**Coiled-coil-helix-coiled-coil-helix domain containing 2 (CHCHD2), Gallus gallus**

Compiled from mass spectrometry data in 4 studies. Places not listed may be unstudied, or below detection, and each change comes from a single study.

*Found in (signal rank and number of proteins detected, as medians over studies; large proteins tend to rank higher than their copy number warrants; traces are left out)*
liver: rank 1300 of 5300 (1 study)
skeletal muscle: rank 620 of 1000 (1 study)
brain: rank 3000 of 6300 (1 study)
DT40 cells: rank 2700 of 4100 (1 study)